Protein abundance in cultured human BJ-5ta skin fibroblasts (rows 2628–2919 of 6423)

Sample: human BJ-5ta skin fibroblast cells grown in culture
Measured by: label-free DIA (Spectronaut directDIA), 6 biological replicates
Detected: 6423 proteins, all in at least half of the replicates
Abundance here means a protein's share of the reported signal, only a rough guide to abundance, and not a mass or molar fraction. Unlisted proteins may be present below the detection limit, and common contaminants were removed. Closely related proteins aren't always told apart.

Rank,Gene name,Name,Share (ppm)
2628,SORD,Sorbitol dehydrogenase,31
2629,PSMB9,Proteasome subunit beta type-9,31
2630,TRANK1,TPR and ankyrin repeat-containing protein 1,31
2631,PPT1,Palmitoyl-protein thioesterase 1,31
2632,ECI1,"Enoyl-CoA delta isomerase 1, mitochondrial",31
2633,EHBP1,EH domain-binding protein 1,31
2634,SNAP23,Synaptosomal-associated protein 23,31
2635,AKT2,RAC-beta serine/threonine-protein kinase,30
2636,UBE4B,Ubiquitin conjugation factor E4 B,30
2637,ENSP00000455308.2,,30
2638,UTP15,U3 small nucleolar RNA-associated protein 15 homolog,30
2639,NELFCD,Negative elongation factor C/D,30
2640,ACTR1B,Beta-centractin,30
2641,HECTD3,E3 ubiquitin-protein ligase HECTD3,30
2642,DNAJC2,DnaJ homolog subfamily C member 2,30
2643,FRMD6,FERM domain-containing protein 6,30
2644,DCUN1D1,DCN1-like protein 1,30
2645,DHRS7,Dehydrogenase/reductase SDR family member 7,30
2646,HDAC1,Histone deacetylase 1,30
2647,TOM1L2,TOM1-like protein 2,30
2648,TRAPPC4,Trafficking protein particle complex subunit 4,30
2649,VPS16,Vacuolar protein sorting-associated protein 16 homolog,30
2650,PSMG2,Proteasome assembly chaperone 2,30
2651,RBM28,RNA-binding protein 28,30
2652,ABRAXAS2,BRISC complex subunit Abraxas 2,30
2653,PIKFYVE,1-phosphatidylinositol 3-phosphate 5-kinase,30
2654,DAG1,Dystroglycan 1,30
2655,DBR1,Lariat debranching enzyme,30
2656,MRPL45,Large ribosomal subunit protein mL45,30
2657,NT5DC2,5'-nucleotidase domain-containing protein 2,30
2658,STAMBP,STAM-binding protein,30
2659,MRPL24,Large ribosomal subunit protein uL24m,30
2660,XPO4,Exportin-4,30
2661,POLR1A,DNA-directed RNA polymerase I subunit RPA1,30
2662,RBM27,RNA-binding protein 27,30
2663,CWF19L1,CWF19-like protein 1,30
2664,SH3BP1,SH3 domain-binding protein 1,30
2665,NOC2L,Nucleolar complex protein 2 homolog,30
2666,SH3PXD2A,SH3 and PX domain-containing protein 2A,30
2667,LAMTOR2,Ragulator complex protein LAMTOR2,30
2668,VPS51,Vacuolar protein sorting-associated protein 51 homolog,30
2669,PCDH10,Protocadherin-10,30
2670,DIP2B,Disco-interacting protein 2 homolog B,30
2671,FAHD2A,"Oxaloacetate tautomerase FAHD2A, mitochondrial",30
2672,ABHD16A,Phosphatidylserine lipase ABHD16A,30
2673,NAXE,NAD(P)H-hydrate epimerase,30
2674,STAM2,Signal transducing adapter molecule 2,30
2675,CDC123,Translation initiation factor eIF2 assembly protein,30
2676,RBM34,RNA-binding protein 34,30
2677,ACP2,Lysosomal acid phosphatase,30
2678,GATD1,Glutamine amidotransferase-like class 1 domain-containing protein 1,29
2679,SLC4A7,Sodium bicarbonate cotransporter 3,29
2680,ENSP00000494410.1,,29
2681,STAU2,Double-stranded RNA-binding protein Staufen homolog 2,29
2682,POTEI,POTE ankyrin domain family member I,29
2683,AGO2,Protein argonaute-2,29
2684,CHMP2B,Charged multivesicular body protein 2b,29
2685,MRPS9,Small ribosomal subunit protein uS9m,29
2686,NUDT2,Bis(5'-nucleosyl)-tetraphosphatase [asymmetrical],29
2687,MPDU1,Mannose-P-dolichol utilization defect 1 protein,29
2688,POLR2H,"DNA-directed RNA polymerases I, II, and III subunit RPABC3",29
2689,ATP5F1E,"ATP synthase F(1) complex subunit epsilon, mitochondrial",29
2690,NUDT1,Oxidized purine nucleoside triphosphate hydrolase,29
2691,CCDC51,Mitochondrial potassium channel,29
2692,CSTF3,Cleavage stimulation factor subunit 3,29
2693,ADISSP,Adipose-secreted signaling protein,29
2694,HDDC2,5'-deoxynucleotidase HDDC2,29
2695,SVIL,Supervillin,29
2696,APOE,Apolipoprotein E,29
2697,RAB5A,Ras-related protein Rab-5A,29
2698,SLIT2,Slit homolog 2 protein,29
2699,HACD3,Very-long-chain (3R)-3-hydroxyacyl-CoA dehydratase 3,29
2700,RBFOX2,RNA binding protein fox-1 homolog 2,29
2701,IFIT5,Interferon-induced protein with tetratricopeptide repeats 5,29
2702,MRPL47,Large ribosomal subunit protein uL29m,29
2703,IFIT3,Interferon-induced protein with tetratricopeptide repeats 3,29
2704,PTCD3,Small ribosomal subunit protein mS39,29
2705,RTCA,RNA 3'-terminal phosphate cyclase,29
2706,RABEP1,Rab GTPase-binding effector protein 1,29
2707,TRIM56,E3 ubiquitin-protein ligase TRIM56,29
2708,NFU1,"NFU1 iron-sulfur cluster scaffold homolog, mitochondrial",29
2709,GNA13,Guanine nucleotide-binding protein subunit alpha-13,29
2710,NCDN,Neurochondrin,29
2711,SKIC3,Superkiller complex protein 3,29
2712,NDUFV3,"NADH dehydrogenase [ubiquinone] flavoprotein 3, mitochondrial",29
2713,CYB5B,Cytochrome b5 type B,29
2714,PON2,Serum paraoxonase/arylesterase 2,29
2715,PTK2,Focal adhesion kinase 1,29
2716,SMNDC1,Survival of motor neuron-related-splicing factor 30,29
2717,ITGA4,Integrin alpha-4,29
2718,UBE2H,Ubiquitin-conjugating enzyme E2 H,29
2719,PPP6R3,Serine/threonine-protein phosphatase 6 regulatory subunit 3,29
2720,ARHGEF12,Rho guanine nucleotide exchange factor 12,29
2721,GOLGA1,Golgin subfamily A member 1,29
2722,PTRHD1,Putative peptidyl-tRNA hydrolase PTRHD1,29
2723,STK3,Serine/threonine-protein kinase 3,28
2724,DIDO1,Death-inducer obliterator 1,28
2725,PRAF2,PRA1 family protein 2,28
2726,EXOSC8,Exosome complex component RRP43,28
2727,MICAL2,[F-actin]-monooxygenase MICAL2,28
2728,BID,BH3-interacting domain death agonist,28
2729,BRAT1,Integrator complex assembly factor BRAT1,28
2730,AP3M2,AP-3 complex subunit mu-2,28
2731,FADS2,Acyl-CoA 6-desaturase,28
2732,THOC2,THO complex subunit 2,28
2733,RNF181,E3 ubiquitin-protein ligase RNF181,28
2734,GUK1,Guanylate kinase,28
2735,BRCC3,Lys-63-specific deubiquitinase BRCC36,28
2736,NUDT4,Diphosphoinositol polyphosphate phosphohydrolase 2,28
2737,RPL7L1,Ribosomal protein uL30-like,28
2738,AGL,Glycogen debranching enzyme,28
2739,NFATC4,"Nuclear factor of activated T-cells, cytoplasmic 4",28
2740,INTS3,Integrator complex subunit 3,28
2741,TOMM40,Mitochondrial import receptor subunit TOM40 homolog,28
2742,ARF6,ADP-ribosylation factor 6,28
2743,MOB4,MOB-like protein phocein,28
2744,NOB1,RNA-binding protein NOB1,28
2745,RB1,Retinoblastoma-associated protein,28
2746,TNS2,Tensin-2,28
2747,LNPEP,Leucyl-cystinyl aminopeptidase,28
2748,FOXK1,Forkhead box protein K1,28
2749,ADAM10,Disintegrin and metalloproteinase domain-containing protein 10,28
2750,RABEP2,Rab GTPase-binding effector protein 2,28
2751,BIN1,Myc box-dependent-interacting protein 1,28
2752,AFG2A,ATPase family gene 2 protein homolog A,28
2753,MTCL1,Microtubule cross-linking factor 1,28
2754,TSC2,Tuberin,28
2755,PLCH1,"1-phosphatidylinositol 4,5-bisphosphate phosphodiesterase eta-1",28
2756,ARHGAP35,Rho GTPase-activating protein 35,28
2757,EXOSC1,Exosome complex component CSL4,28
2758,PRKAG1,5'-AMP-activated protein kinase subunit gamma-1,28
2759,HDAC7,Histone deacetylase 7,28
2760,AGFG1,Arf-GAP domain and FG repeat-containing protein 1,28
2761,PARN,Poly(A)-specific ribonuclease PARN,28
2762,TCF25,Ribosome quality control complex subunit TCF25,28
2763,TGOLN2,Trans-Golgi network integral membrane protein 2,28
2764,PPP4R2,Serine/threonine-protein phosphatase 4 regulatory subunit 2,28
2765,NEU1,Sialidase-1,28
2766,RFC3,Replication factor C subunit 3,28
2767,TIMM9,Mitochondrial import inner membrane translocase subunit Tim9,28
2768,RANBP9,Ran-binding protein 9,28
2769,RGS10,Regulator of G-protein signaling 10,27
2770,APIP,Methylthioribulose-1-phosphate dehydratase,27
2771,FAP,Prolyl endopeptidase FAP,27
2772,SMURF2,E3 ubiquitin-protein ligase SMURF2,27
2773,OSBPL8,Oxysterol-binding protein-related protein 8,27
2774,UBR1,E3 ubiquitin-protein ligase UBR1,27
2775,LIG3,DNA ligase 3,27
2776,NDRG1,Protein NDRG1,27
2777,MAN2C1,Alpha-mannosidase 2C1,27
2778,PPP1R21,Protein phosphatase 1 regulatory subunit 21,27
2779,ZC3H18,Zinc finger CCCH domain-containing protein 18,27
2780,TBC1D5,TBC1 domain family member 5,27
2781,WDR55,WD repeat-containing protein 55,27
2782,PCID2,PCI domain-containing protein 2,27
2783,GTF3C5,General transcription factor 3C polypeptide 5,27
2784,LZIC,Protein LZIC,27
2785,ANKLE2,Ankyrin repeat and LEM domain-containing protein 2,27
2786,MCCC2,"Methylcrotonoyl-CoA carboxylase beta chain, mitochondrial",27
2787,LEMD2,LEM domain-containing protein 2,27
2788,ENSA,Alpha-endosulfine,27
2789,RABGEF1,Rab5 GDP/GTP exchange factor,27
2790,DAP3,Small ribosomal subunit protein mS29,27
2791,CYP51A1,Lanosterol 14-alpha demethylase,27
2792,TBC1D10B,TBC1 domain family member 10B,27
2793,SNRPF,Small nuclear ribonucleoprotein F,27
2794,RRAGC,Ras-related GTP-binding protein C,27
2795,NOL10,Nucleolar protein 10,27
2796,PAAF1,Proteasomal ATPase-associated factor 1,27
2797,ARL8A,ADP-ribosylation factor-like protein 8A,27
2798,ARIH1,E3 ubiquitin-protein ligase ARIH1,27
2799,PLK1,Serine/threonine-protein kinase PLK1,27
2800,CUL4A,Cullin-4A,27
2801,SUPT4H1,Transcription elongation factor SPT4,27
2802,COPS7A,COP9 signalosome complex subunit 7a,27
2803,ENSP00000348589.5,,27
2804,PIH1D1,PIH1 domain-containing protein 1,27
2805,MRPL15,Large ribosomal subunit protein uL15m,27
2806,DNM1,Dynamin-1,27
2807,MIA3,Transport and Golgi organization protein 1 homolog,27
2808,ENSP00000481126.1,,27
2809,VAT1L,Synaptic vesicle membrane protein VAT-1 homolog-like,27
2810,WASHC3,WASH complex subunit 3,27
2811,MALT1,Mucosa-associated lymphoid tissue lymphoma translocation protein 1,27
2812,ASAH1,Acid ceramidase,27
2813,MARK2,Serine/threonine-protein kinase MARK2,27
2814,ITGB5,Integrin beta-5,27
2815,MORC3,MORC family CW-type zinc finger protein 3,27
2816,SNX27,Sorting nexin-27,27
2817,RBBP5,Retinoblastoma-binding protein 5,26
2818,GOLM1,Golgi membrane protein 1,26
2819,ARL6IP1,ADP-ribosylation factor-like protein 6-interacting protein 1,26
2820,PIK3R4,Phosphoinositide 3-kinase regulatory subunit 4,26
2821,PRTFDC1,Phosphoribosyltransferase domain-containing protein 1,26
2822,RNMT,mRNA cap guanine-N(7) methyltransferase,26
2823,DNAAF5,Dynein axonemal assembly factor 5,26
2824,COG6,Conserved oligomeric Golgi complex subunit 6,26
2825,GOLGA5,Golgin subfamily A member 5,26
2826,SULF1,Extracellular sulfatase Sulf-1,26
2827,ASMTL,Probable bifunctional dTTP/UTP pyrophosphatase/methyltransferase protein,26
2828,PRIM2,DNA primase large subunit,26
2829,AK6,Adenylate kinase isoenzyme 6,26
2830,NAA35,"N-alpha-acetyltransferase 35, NatC auxiliary subunit",26
2831,MRPL39,Large ribosomal subunit protein mL39,26
2832,ZC3HC1,Zinc finger C3HC-type protein 1,26
2833,WDR74,WD repeat-containing protein 74,26
2834,RB1CC1,RB1-inducible coiled-coil protein 1,26
2835,IRF3,Interferon regulatory factor 3,26
2836,DHX57,Putative ATP-dependent RNA helicase DHX57,26
2837,NACC1,Nucleus accumbens-associated protein 1,26
2838,ISG15,Ubiquitin-like protein ISG15,26
2839,ANK1,Ankyrin-1,26
2840,TAB1,TGF-beta-activated kinase 1 and MAP3K7-binding protein 1,26
2841,MRPL50,Large ribosomal subunit protein mL50,26
2842,ELP3,Elongator complex protein 3,26
2843,STAT5B,Signal transducer and activator of transcription 5B,26
2844,PPWD1,Peptidylprolyl isomerase domain and WD repeat-containing protein 1,26
2845,KIF1B,Kinesin-like protein KIF1B,26
2846,LSM5,U6 snRNA-associated Sm-like protein LSm5,26
2847,AKAP8L,A-kinase anchor protein 8-like,26
2848,JUP,Junction plakoglobin,26
2849,UBE2S,Ubiquitin-conjugating enzyme E2 S,26
2850,TRIM5,Tripartite motif-containing protein 5,26
2851,NDUFS5,NADH dehydrogenase [ubiquinone] iron-sulfur protein 5,26
2852,SLC12A6,Solute carrier family 12 member 6,26
2853,PTTG1IP,Pituitary tumor-transforming gene 1 protein-interacting protein,26
2854,IPO11,Importin-11,26
2855,PYGL,"Glycogen phosphorylase, liver form",26
2856,PI4KA,Phosphatidylinositol 4-kinase alpha,26
2857,COG7,Conserved oligomeric Golgi complex subunit 7,26
2858,FYTTD1,UAP56-interacting factor,26
2859,PHAX,Phosphorylated adapter RNA export protein,26
2860,POGLUT1,Protein O-glucosyltransferase 1,26
2861,ZC3H4,Zinc finger CCCH domain-containing protein 4,26
2862,STRIP1,Striatin-interacting protein 1,26
2863,KIRREL1,Kin of IRRE-like protein 1,26
2864,MRPS27,Small ribosomal subunit protein mS27,26
2865,CHMP3,Charged multivesicular body protein 3,25
2866,MRPL4,Large ribosomal subunit protein uL4m,25
2867,SIPA1L3,Signal-induced proliferation-associated 1-like protein 3,25
2868,METTL1,tRNA (guanine-N(7)-)-methyltransferase,25
2869,RIPK2,Receptor-interacting serine/threonine-protein kinase 2,25
2870,CHMP2A,Charged multivesicular body protein 2a,25
2871,TRIP4,Activating signal cointegrator 1,25
2872,PPP1R12C,Protein phosphatase 1 regulatory subunit 12C,25
2873,PIP4K2A,Phosphatidylinositol 5-phosphate 4-kinase type-2 alpha,25
2874,CTIF,CBP80/20-dependent translation initiation factor,25
2875,LIMD1,LIM domain-containing protein 1,25
2876,DVL2,Segment polarity protein dishevelled homolog DVL-2,25
2877,CHD2,Chromodomain-helicase-DNA-binding protein 2,25
2878,GLTP,Glycolipid transfer protein,25
2879,ARMCX3,Armadillo repeat-containing X-linked protein 3,25
2880,SSU72,RNA polymerase II subunit A C-terminal domain phosphatase SSU72,25
2881,DUSP3,Dual specificity protein phosphatase 3,25
2882,RBM42,RNA-binding protein 42,25
2883,NCK1,SH2/SH3 adapter protein NCK1,25
2884,GLT8D1,Glycosyltransferase 8 domain-containing protein 1,25
2885,VPS25,Vacuolar protein-sorting-associated protein 25,25
2886,MTX2,Metaxin-2,25
2887,MAP4K5,Mitogen-activated protein kinase kinase kinase kinase 5,25
2888,PI4K2A,Phosphatidylinositol 4-kinase type 2-alpha,25
2889,SUGP1,SURP and G-patch domain-containing protein 1,25
2890,NDUFB11,"NADH dehydrogenase [ubiquinone] 1 beta subcomplex subunit 11, mitochondrial",25
2891,BICC1,Protein bicaudal C homolog 1,25
2892,MPI,Mannose-6-phosphate isomerase,25
2893,SAMM50,Sorting and assembly machinery component 50 homolog,25
2894,NOP53,Ribosome biogenesis protein NOP53,25
2895,MRPL41,Large ribosomal subunit protein mL41,25
2896,DCXR,L-xylulose reductase,25
2897,RPS10,Small ribosomal subunit protein eS10,25
2898,L3HYPDH,Trans-3-hydroxy-L-proline dehydratase,25
2899,TRADD,Tumor necrosis factor receptor type 1-associated DEATH domain protein,25
2900,WDR6,tRNA (34-2'-O)-methyltransferase regulator WDR6,25
2901,PPAT,Amidophosphoribosyltransferase,25
2902,UBL4A,Ubiquitin-like protein 4A,25
2903,RSF1,Remodeling and spacing factor 1,25
2904,NTPCR,Cancer-related nucleoside-triphosphatase,25
2905,RRP15,RRP15-like protein,25
2906,DLGAP4,Disks large-associated protein 4,25
2907,TMX2,Thioredoxin-related transmembrane protein 2,25
2908,MPDZ,Multiple PDZ domain protein,25
2909,LAMTOR5,Ragulator complex protein LAMTOR5,25
2910,CSRP2,Cysteine and glycine-rich protein 2,25
2911,TMEM165,Putative divalent cation/proton antiporter TMEM165,25
2912,PAXX,Protein PAXX,25
2913,RABGGTB,Geranylgeranyl transferase type-2 subunit beta,25
2914,MSRB3,Methionine-R-sulfoxide reductase B3,25
2915,UBE2D2,Ubiquitin-conjugating enzyme E2 D2,25
2916,UBR5,E3 ubiquitin-protein ligase UBR5,24
2917,BACC1,BPTF-associated chromatin complex component 1,24
2918,PIP4K2C,Phosphatidylinositol 5-phosphate 4-kinase type-2 gamma,24
2919,PKN1,Serine/threonine-protein kinase N1,24